== Mus musculus Dnajb4 DnaJ homolog subfamily B member 4 [Q9D832] (entries 1 to 153 of 306) ==

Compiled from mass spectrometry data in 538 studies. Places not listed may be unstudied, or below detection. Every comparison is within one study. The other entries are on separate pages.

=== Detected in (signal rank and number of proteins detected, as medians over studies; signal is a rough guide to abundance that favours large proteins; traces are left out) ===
reticulocytes  rank 280 of 2000 (1 study)
diaphragm  rank 510 of 6100 (1 study)
thoracic aorta  rank 860 of 7900 (1 study)
muscle-tendon junction  rank 600 of 3400 (1 study)
TtT/GF cells  rank 480 of 2000 (1 study)
soleus muscle  rank 650 of 3500 (6 studies, 430 to 1300)
2-cell embryo  rank 520 of 1800 (2 studies, 460 to 580)
spinal cord neural stem cells  rank 910 of 5400 (1 study)
MII oocytes  rank 910 of 5200 (3 studies, 770 to 1400)
superior mesenteric artery  rank 630 of 2400 (1 study)
late 2-cell embryo  rank 930 of 5200 (2 studies, 610 to 1200)
oocytes and preimplantation embryos  rank 680 of 2600 (1 study)
skeletal muscle fibers  rank 540 of 1700 (2 studies, 440 to 640)
aortic root  rank 670 of 2400 (1 study)
peripheral nerve  rank 740 of 2900 (1 study)
podocytes  rank 1000 of 5500 (2 studies, 530 to 1500)
small mesenteric artery  rank 450 of 1100 (1 study)
right atrium  rank 1000 of 5500 (2 studies, 920 to 1100)
1-cell embryo  rank 620 of 2000 (2 studies, 550 to 690)
lung fibroblasts  rank 1200 of 7100 (1 study)
left atrium  rank 1000 of 5300 (2 studies, 910 to 1200)
late 1-cell embryo  rank 1100 of 5200 (2 studies, 750 to 1400)
heart left ventricle  rank 1000 of 4200 (5 studies, 560 to 1300)
cardiomyocytes  rank 970 of 3900 (2 studies, 960 to 980)
spinal cord stem cell cultures  rank 1100 of 4900 (1 study)
middle cerebral artery  rank 510 of 1100 (1 study)
4-cell embryo  rank 650 of 1700 (4 studies, 480 to 1400)
granulosa cells  rank 900 of 3200 (1 study)
muscle  rank 940 of 3500 (2 studies, 580 to 1300)
spinal cord  rank 1100 of 4600 (2 studies, 850 to 1300)
tendon  rank 990 of 3600 (1 study)
right ventricle  rank 1100 of 4800 (4 studies, 1000 to 1300)
flexor digitorum brevis muscle  rank 680 of 1700 (1 study)
left ventricle  rank 1100 of 4700 (6 studies, 880 to 1400)
pericytes  rank 1200 of 5000 (1 study)
triceps brachii muscle  rank 760 of 2000 (1 study)
lung  rank 1300 of 5400 (20 studies, middle half 1200 to 1500)
8-cell embryo  rank 740 of 1900 (4 studies, 580 to 1600)
forebrain  rank 1500 of 7600 (1 study)
aorta  rank 1100 of 4000 (4 studies, 620 to 1700)
spleen  rank 1500 of 7000 (10 studies, middle half 1300 to 2000)
skeletal muscle  rank 1000 of 3300 (15 studies, middle half 840 to 1300)
large intestine  rank 1500 of 7300 (1 study)
gastrocnemius muscle  rank 990 of 3100 (6 studies, 830 to 1500)
sciatic nerve  rank 1300 of 5500 (6 studies, 990 to 2300)
ventral tegmental area  rank 1000 of 3200 (1 study)
extensor digitorum longus muscle  rank 1100 of 3400 (2 studies, 730 to 1500)
C2C12 cells  rank 1500 of 6100 (2 studies, 1100 to 1900)
midbrain  rank 1400 of 5100 (1 study)
gonadal adipose tissue  rank 1500 of 6400 (1 study)
morula  rank 1100 of 3300 (3 studies, 800 to 1700)
nucleus pulposus  rank 1300 of 4300 (1 study)
heart  rank 1200 of 3700 (31 studies, middle half 900 to 1500)
tenocytes  rank 1600 of 6200 (1 study)
glomeruli  rank 2000 of 9700 (1 study)
skin fibroblasts  rank 1500 of 5400 (1 study)
metaphase II oocytes  rank 810 of 1600 (1 study)
ML-1 cells  rank 1700 of 7000 (1 study)
hepatoma cells  rank 1900 of 8600 (1 study)
intestinal smooth muscle  rank 630 of 960 (1 study)
B16-F10 cells  rank 1800 of 7400 (1 study)
embryonic fibroblasts  rank 1500 of 5000 (25 studies, middle half 1100 to 1900)
thalamus  rank 2000 of 8800 (1 study)
C2C12 myotubes  rank 1300 of 3800 (3 studies, 520 to 2200)
cardiac outflow tract  rank 1700 of 6200 (1 study)
primary myoblasts  rank 1500 of 5000 (2 studies, 1100 to 2000)
bone marrow  rank 1700 of 6200 (3 studies, 1200 to 1900)
femur  rank 1800 of 6200 (1 study)
stomach  rank 1900 of 7700 (3 studies, 1400 to 2100)
nucleus accumbens  rank 1600 of 5400 (1 study)
lung tumor  rank 1700 of 5500 (1 study)
NIH-3T3 cells  rank 1600 of 4900 (7 studies, 1200 to 2300)
reprogrammed hepatocytes  rank 1400 of 3800 (1 study)
LLC cells  rank 1700 of 5500 (1 study)
tibialis anterior muscle  rank 1100 of 2400 (2 studies, 760 to 1500)
aortic arch  rank 1000 of 1900 (2 studies, 810 to 1200)
E0771 cells  rank 1800 of 6000 (1 study)
thymus  rank 2100 of 7800 (3 studies, 1500 to 3500)
circle of Willis  rank 1500 of 4000 (1 study)
alveolar type 2 cells  rank 1500 of 3700 (1 study)
calvarial osteoblasts  rank 1700 of 4800 (1 study)
forearm bone  rank 2000 of 6400 (1 study)
ovary  rank 2100 of 6900 (2 studies, 1700 to 2500)
muscle stem cells  rank 2000 of 5900 (2 studies, 1500 to 2400)
3T3-L1 adipocytes  rank 1400 of 3000 (1 study)
dorsal root ganglion  rank 2300 of 7900 (3 studies, 690 to 2600)
striatum  rank 1900 of 5700 (7 studies, 1100 to 2300)
hypothalamus  rank 2000 of 6200 (6 studies, 950 to 2400)
distal colon  rank 2000 of 6000 (1 study)
prefrontal cortex  rank 2000 of 5600 (4 studies, 1400 to 2700)
gonadal white adipocytes  rank 2300 of 7600 (1 study)
kidney glomerulus  rank 2500 of 8800 (1 study)
ileum  rank 1600 of 3800 (2 studies, 800 to 2500)
quadriceps muscle  rank 1500 of 3100 (3 studies, 730 to 1800)
pelvis  rank 2100 of 6100 (1 study)
bEnd.3 cells  rank 2000 of 5300 (2 studies, 1800 to 2100)
heart infarct border zone  rank 1500 of 2900 (1 study)
cerebellum  rank 2000 of 5500 (9 studies, middle half 1900 to 2600)
cultured hippocampal neurons  rank 1800 of 4400 (1 study)
cortical astrocytes  rank 2200 of 6500 (1 study)
cultured microglia  rank 2300 of 7000 (1 study)
full-grown oocytes  rank 1500 of 3200 (2 studies, 1400 to 1600)
cerebral cortex  rank 2200 of 6300 (11 studies, middle half 2000 to 2300)
brain  rank 2000 of 5600 (36 studies, middle half 1800 to 2300)
neural retina  rank 2200 of 6200 (2 studies, 1900 to 2500)
hippocampal neurons  rank 2300 of 7300 (2 studies, 1900 to 2800)
small intestine  rank 2100 of 6000 (2 studies, 1200 to 3000)
fibroblasts  rank 2200 of 6400 (2 studies, 1800 to 2600)
cecum  rank 1800 of 4200 (1 study)
embryo head  rank 2400 of 7400 (1 study)
cortico-hippocampal neurons  rank 1700 of 3800 (1 study)
oocytes  rank 1500 of 2800 (4 studies, 750 to 1900)
B16 cells  rank 2100 of 5600 (1 study)
Hepa 1-6 cells  rank 2200 of 6100 (2 studies, 2000 to 2400)
C2C12 myoblasts  rank 1200 of 1700 (1 study)
fetal liver HSPCs  rank 1700 of 3800 (1 study)
CLU177 cells  rank 1800 of 4100 (1 study)
bone marrow-derived macrophages  rank 2300 of 6200 (8 studies, middle half 1900 to 3300)
mIMCD-3 cells  rank 2000 of 5100 (2 studies, 1800 to 2300)
liver sinusoidal endothelial cells  rank 2300 of 6500 (1 study)
liver  rank 2100 of 5300 (66 studies, middle half 1800 to 2400)
CT26 cells  rank 1300 of 2100 (1 study)
brown adipose tissue  rank 2100 of 5300 (6 studies, 1900 to 3200)
frontal cortex  rank 2100 of 5400 (2 studies, 1500 to 2700)
prostate  rank 1600 of 3100 (2 studies, 1500 to 1700)
peritoneal exudate cells  rank 2000 of 4700 (1 study)
MH22a cells  rank 2400 of 6300 (1 study)
proximal colon  rank 2300 of 5900 (1 study)
adipose tissue  rank 2400 of 6500 (1 study)
naive CD8+ T cells  rank 2000 of 4300 (1 study)
natural killer cells  rank 2100 of 4600 (2 studies, 1800 to 2300)
visceral adipose tissue  rank 2400 of 6300 (2 studies, 2100 to 2800)
preMegE bone marrow progenitors  rank 2000 of 4200 (1 study)
skin  rank 1600 of 2700 (3 studies, 1200 to 2600)
cortical cultures  rank 2000 of 4200 (1 study)
preCFU-E bone marrow progenitors  rank 2100 of 4400 (1 study)
hippocampus  rank 2200 of 4900 (29 studies, middle half 1900 to 2500)
corpus callosum  rank 2200 of 5100 (2 studies, 2100 to 2300)
peritoneal mast cells  rank 2200 of 4700 (1 study)
retina  rank 2300 of 5400 (6 studies, 1800 to 4200)
rectus femoris muscle  rank 1600 of 2700 (1 study)
astrocytes  rank 2600 of 6800 (2 studies, 2300 to 2900)
Th17 cells  rank 2500 of 6000 (1 study)
MPC3 cells  rank 1600 of 2500 (1 study)
muscle satellite cells  rank 1700 of 2700 (1 study)
hepatocytes  rank 2600 of 6600 (3 studies, 2000 to 4200)
pancreatic islets  rank 2500 of 5900 (5 studies, 780 to 3300)
paw skin  rank 2700 of 6900 (2 studies, 2500 to 2800)
epididymal white adipose tissue  rank 2400 of 5500 (4 studies, 1100 to 2700)
blood plasma  rank 1600 of 2400 (1 study)
brain endothelial cells  rank 2300 of 4900 (4 studies, 1800 to 2900)
jejunum  rank 2400 of 5400 (3 studies, 2000 to 3100)
colon (Mus musculus with Citrobacter rodentium)  rank 2300 of 4700 (1 study)